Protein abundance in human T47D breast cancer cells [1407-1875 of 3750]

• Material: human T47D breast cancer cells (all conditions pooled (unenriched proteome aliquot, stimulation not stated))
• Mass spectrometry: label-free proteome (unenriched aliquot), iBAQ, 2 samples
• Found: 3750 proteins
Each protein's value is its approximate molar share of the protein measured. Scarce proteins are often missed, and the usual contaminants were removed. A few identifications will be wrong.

SUCLA2: 71 ppm; HGS: 71 ppm; SYNJ2BP: 71 ppm; PBLD: 71 ppm; BLOC1S1: 71 ppm; ACAA2: 71 ppm; SERBP1: 71 ppm; PEA15: 71 ppm; ATP1B1: 71 ppm; FAM114A2: 70 ppm; FAM136A: 70 ppm; NFYC: 70 ppm; MRPS34: 70 ppm; NT5C3A: 70 ppm; IER3IP1: 70 ppm; FKBP10: 69 ppm; GNPDA1: 69 ppm; TIGD1: 69 ppm; TOM1L1: 69 ppm; RPA1: 69 ppm; RFC5: 69 ppm; LSM14B: 69 ppm; DNM2: 69 ppm; OS9: 69 ppm; RSU1: 68 ppm; PGLS: 68 ppm.
GSR: 68 ppm; SRSF7: 68 ppm; MPC2: 68 ppm; DERL1: 68 ppm; YTHDF3: 67 ppm; MRPS27: 67 ppm; MRPL44: 67 ppm; NIF3L1: 67 ppm; NDUFB9: 67 ppm; PIR: 67 ppm; GET4: 67 ppm; TM9SF2: 67 ppm; FAM50A: 67 ppm; RPL36AL/RPL36A: 67 ppm; SRSF2: 67 ppm; MYH10: 66 ppm; CIAPIN1: 66 ppm; BLOC1S2: 66 ppm; HM13: 66 ppm; DDX39A: 66 ppm; BST2: 66 ppm; UGGT1: 66 ppm; CSNK2A2: 66 ppm; FLYWCH2: 66 ppm; UBE2R2: 65 ppm; AAGAB: 65 ppm.
CUL4B: 65 ppm; NAGK: 65 ppm; ATXN7L3: 65 ppm; IAH1: 65 ppm; SEC23B: 65 ppm; RPRD1B: 65 ppm; DERA: 65 ppm; SCPEP1: 65 ppm; LRRC47: 64 ppm; STAT6: 64 ppm; CUL3: 64 ppm; UROD: 64 ppm; TMEM165: 64 ppm; RABIF: 64 ppm; ARFGAP2: 64 ppm; BABAM2: 63 ppm; UBA6: 63 ppm; XPNPEP1: 63 ppm; ACYP1: 63 ppm; NDUFS4: 63 ppm; DDX46: 63 ppm; ARPIN/AP3S2: 63 ppm; SCAMP1: 63 ppm; SCYL1: 63 ppm; TSG101: 63 ppm; MYO1C: 63 ppm.
CT45A2/CT45A9/CT45A8/…: 62 ppm; ALDH2: 62 ppm; UFL1: 62 ppm; EIF3G: 62 ppm; LDHB: 62 ppm; CDC73: 62 ppm; SNAPIN: 62 ppm; STX12: 62 ppm; LSM4: 61 ppm; ANXA8L1/ANXA8: 61 ppm; ZW10: 61 ppm; EXOC2: 61 ppm; CELF1: 61 ppm; SCIN: 61 ppm; SDF4: 61 ppm; CLTA: 61 ppm; PCK2: 61 ppm; CORO1C: 61 ppm; EHD4: 60 ppm; EXOC7: 60 ppm; STAM2: 60 ppm; CPSF7: 60 ppm; TACO1: 60 ppm; SGPL1: 60 ppm; ADISSP: 60 ppm; ANXA11: 60 ppm.
NTPCR: 60 ppm; MCM5: 60 ppm; PPP2R2A: 60 ppm; GTF2A1: 59 ppm; STX6: 59 ppm; ZMAT2: 59 ppm; OGA: 59 ppm; NFS1: 59 ppm; MAPK13: 59 ppm; MRPL15: 59 ppm; RBBP9: 59 ppm; TBC1D15: 59 ppm; ARGLU1: 59 ppm; INPP4B: 59 ppm; EXOSC7: 59 ppm; ILVBL: 58 ppm; WASH3P/WASH2P/WASH6P/…: 58 ppm; NAGA: 58 ppm; RHEB: 58 ppm; PPP2R1B: 58 ppm; IFT27: 58 ppm; TRNT1: 58 ppm; SH3GLB1: 58 ppm; COMMD10: 58 ppm; HID1: 58 ppm; ZBTB8OS: 58 ppm.
NAA15: 58 ppm; RNF114: 58 ppm; PCYT1A: 57 ppm; ABHD11: 57 ppm; ARHGEF2: 57 ppm; ZCRB1: 57 ppm; SEPTIN8: 57 ppm; CCDC134: 57 ppm; SLC25A4: 57 ppm; GIPC1: 57 ppm; PAXX: 57 ppm; TRIP13: 57 ppm; GMPPA: 57 ppm; LRATD2: 57 ppm; EXOSC9: 57 ppm; TOMM34: 57 ppm; USP7: 56 ppm; PBDC1: 56 ppm; PITRM1: 56 ppm; DNAJB6: 56 ppm; RAE1: 56 ppm; NTMT1: 56 ppm; NCAM2: 56 ppm; PARD6B: 56 ppm; ACY1: 56 ppm; MYO1D: 56 ppm.
DDAH1: 56 ppm; RHOG: 56 ppm; RAB3D: 56 ppm; ACOT9: 56 ppm; DRG1: 56 ppm; HNRNPUL1: 56 ppm; UBXN7: 56 ppm; CTNNB1: 55 ppm; COPS7A: 55 ppm; IFT25: 55 ppm; PON2: 55 ppm; HMGCS1: 55 ppm; CLPX: 55 ppm; SLIRP: 55 ppm; IMMT: 55 ppm; NDUFS1: 55 ppm; BAG3: 55 ppm; YAP1: 55 ppm; RBM39: 55 ppm; DCTN1: 55 ppm; C11orf98: 55 ppm; RUFY1: 55 ppm; PRORP: 55 ppm; RAB5B: 55 ppm; TOMM5: 55 ppm; HDDC2: 54 ppm.
TM9SF3: 54 ppm; PTBP3: 54 ppm; DDX42: 54 ppm; MB: 54 ppm; TXLNA: 54 ppm; AIF1L: 54 ppm; MANBA: 54 ppm; CSK: 54 ppm; TRAPPC2L: 54 ppm; RRM domain-containing protein (M0QYT0): 54 ppm; FAM120A: 53 ppm; GPHN: 53 ppm; CERS2: 53 ppm; RAB25: 53 ppm; GFPT1: 53 ppm; CTPS2: 53 ppm; GPD2: 53 ppm; LUC7L2: 53 ppm; NDUFA10: 53 ppm; MRPS11: 53 ppm; ATP6V1D: 53 ppm; NDUFB3: 52 ppm; MRPL39: 52 ppm; BAG6: 52 ppm; CAMK2G: 52 ppm; FN3KRP: 52 ppm.
DCAF7: 52 ppm; STARD10: 52 ppm; CSNK2B: 52 ppm; LASP1: 51 ppm; VMP1: 51 ppm; RNH1: 51 ppm; CCAR2: 51 ppm; SNRPG/SNRPGP15: 51 ppm; GPR107: 51 ppm; HCCS: 51 ppm; ATXN2L: 51 ppm; YIPF3: 51 ppm; CARS1: 51 ppm; HSPA14: 51 ppm; LYRM4: 51 ppm; MRPS31: 51 ppm; MCM4: 51 ppm; TIAL1: 51 ppm; LYPLA2: 51 ppm; DARS2: 51 ppm; BCAM: 51 ppm; MRPL9: 51 ppm; STXBP3: 50 ppm; OVCA2: 50 ppm; OSGEP: 50 ppm; CHRAC1: 50 ppm.
HSPA2: 50 ppm; CRYZL1: 50 ppm; CRABP1: 50 ppm; PTPN11: 50 ppm; NAPG: 50 ppm; SMAP1: 50 ppm; GALNT2: 50 ppm; RBM27: 50 ppm; HDHD5: 50 ppm; MAGOHB: 50 ppm; EPM2AIP1: 50 ppm; MRTO4: 50 ppm; ACACA: 49 ppm; XPOT: 49 ppm; COMMD3: 49 ppm; TIMM23/TIMM23B: 49 ppm; WDR5: 49 ppm; TIGAR: 49 ppm; ARHGAP44: 49 ppm; TBCB: 49 ppm; UQCRFS1: 49 ppm; CCAR1: 49 ppm; VEZF1: 49 ppm; GOSR2: 49 ppm; FXR1: 49 ppm; TUBB3: 49 ppm.
SDSL: 49 ppm; ALYREF: 49 ppm; CDV3: 49 ppm; C17orf75: 49 ppm; NDUFV1: 49 ppm; RCOR1: 48 ppm; MCM6: 48 ppm; GCLM: 48 ppm; YTHDF1: 48 ppm; EIF5B: 48 ppm; MTARC2: 48 ppm; PNN: 48 ppm; PAIP1: 48 ppm; EIF3J: 48 ppm; SAMHD1: 48 ppm; BAG5: 48 ppm; NUDT1: 48 ppm; ACADSB: 48 ppm; BACC1: 47 ppm; DCAKD: 47 ppm; ALDH5A1: 47 ppm; ZNF207: 47 ppm; CTBP1: 47 ppm; DHRS4/DHRS4L2: 47 ppm; PREP: 47 ppm; CHERP: 47 ppm.
CLDN3: 47 ppm; TPM2: 47 ppm; CFL2: 47 ppm; ABCF2: 46 ppm; MTARC1: 46 ppm; PPID: 46 ppm; SELENOI: 46 ppm; SDHAF2: 46 ppm; FABP5: 46 ppm; AP3D1: 46 ppm; MAPT: 46 ppm; CARM1: 46 ppm; OCIAD1: 46 ppm; EPHX2: 46 ppm; EXOSC3: 46 ppm; RPS6KB1: 46 ppm; STX4: 46 ppm; ATXN10: 46 ppm; MRPL17: 46 ppm; LSM8: 45 ppm; LAMTOR3: 45 ppm; GBF1: 45 ppm; CCNB1: 45 ppm; SLC25A13: 45 ppm; UBA5: 44 ppm; CBX5: 44 ppm.
ATP6V1F: 44 ppm; FLII: 44 ppm; GTPBP4: 44 ppm; MAPKAPK3: 44 ppm; SETD7: 44 ppm; MSN: 44 ppm; SLC25A11: 44 ppm; GINS4: 44 ppm; POFUT1: 44 ppm; Transmembrane 9 superfamily member (E9PSI1): 44 ppm; SORT1: 44 ppm; PPP2CA/PPP2CB: 44 ppm; PEX14: 43 ppm; CUL2: 43 ppm; USP15: 43 ppm; COMMD4: 43 ppm; MYO6: 43 ppm; CREB1/CREM: 43 ppm; HDAC1: 43 ppm; CSTF1: 43 ppm; NRDC: 43 ppm; MED10: 43 ppm; MRPS17: 43 ppm; NEBL: 43 ppm; YES1/FYN: 43 ppm; FAF1: 43 ppm.
UQCRQ: 42 ppm; MAPK14: 42 ppm; LRRFIP1: 42 ppm; MRPL28: 42 ppm; ISCU: 42 ppm; JAGN1: 42 ppm; TUBG1/TUBG2: 42 ppm; UNC45A: 42 ppm; SEC11A: 42 ppm; UBTF: 42 ppm; TIMM9: 42 ppm; RMND5A: 42 ppm; VPS4A: 42 ppm; HNRNPH2: 42 ppm; SEC23A: 42 ppm; G3BP2: 42 ppm; CD59: 42 ppm; RNPS1: 42 ppm; PRPS2: 42 ppm; ATP6V1H: 42 ppm; CDK5: 42 ppm; HEXA: 42 ppm; PABPN1/BCL2L2: 42 ppm; STAP2: 42 ppm; YY1: 42 ppm; RPRD1A: 42 ppm.
SF3B1: 42 ppm; SLC35B2: 41 ppm; BPNT2: 41 ppm; UPF1: 41 ppm; CBX1: 41 ppm; RAF1: 41 ppm; PRPF40A: 41 ppm; ANKMY2: 41 ppm; ERMP1: 41 ppm; IPO4: 41 ppm; SNX27: 41 ppm; SPRYD4: 40 ppm; PHYH: 40 ppm; SEC63: 40 ppm; TIMM50: 40 ppm; PIGK: 40 ppm; CHCHD4: 40 ppm; TPP2: 40 ppm; ITGA2: 40 ppm; MATR3: 40 ppm; GCLC: 40 ppm; UBE2M: 40 ppm; FAM114A1: 40 ppm; SMC3: 40 ppm; MAP4: 40 ppm; BCAS2: 40 ppm.
SPTBN1: 40 ppm; DNAJC7: 40 ppm; SDF2L1: 39 ppm; PIGT: 39 ppm; PLOD2: 39 ppm; GINS3: 39 ppm; LRSAM1: 39 ppm; DHRS9: 39 ppm; EMC1: 39 ppm; ARL2: 39 ppm; CA8: 39 ppm; TRIR: 39 ppm; PTPN1: 39 ppm; COMMD2: 39 ppm; PACSIN1: 39 ppm; NELFB: 39 ppm; DIAPH1: 39 ppm; PLEKHF2: 39 ppm; PRIM2: 39 ppm; GOLPH3L: 39 ppm; DNPH1: 38 ppm; EIF2B3: 38 ppm; GOLGA4: 38 ppm; NUBP2: 38 ppm; LRRC57: 38 ppm; DDX23: 38 ppm.
PAAF1: 38 ppm; PPP1R16A: 38 ppm; PPP6C: 38 ppm; ABI1: 38 ppm; DBN1: 38 ppm; PYCARD: 38 ppm; MOCS3: 38 ppm; DPH6: 38 ppm; TRIP11: 38 ppm; CCDC25: 38 ppm; LMNB2: 38 ppm; IKBKG: 38 ppm; DYNC1LI2: 38 ppm; SH3PXD2A: 38 ppm; VPS26B: 38 ppm; THOP1: 37 ppm; TTC9C: 37 ppm; HIP1R: 37 ppm; SEPTIN6: 37 ppm; MAVS: 37 ppm; ILKAP: 37 ppm; SDHC: 37 ppm; PGR: 37 ppm; COMMD7: 37 ppm; KPNA1: 37 ppm; AACS: 37 ppm.
EMC2: 37 ppm; SCOC: 37 ppm; CMBL: 37 ppm; POLDIP2: 36 ppm; PADI3: 36 ppm; IRF3: 36 ppm; CWF19L1: 36 ppm; TIMM8A: 36 ppm; PTK2: 36 ppm; GOLGA2: 36 ppm; ANXA7: 36 ppm; STUB1: 36 ppm; HBS1L: 36 ppm; GTF2F1: 36 ppm; PGP: 36 ppm; ECPAS: 36 ppm; RALY: 36 ppm; PACSIN2: 36 ppm; TPM4: 36 ppm; PSAP: 36 ppm; CDK11B: 36 ppm; NDUFV2: 36 ppm; ARHGAP35: 36 ppm; IVL: 35 ppm; TACC3: 35 ppm; RAB3GAP2: 35 ppm.
LLGL2: 35 ppm.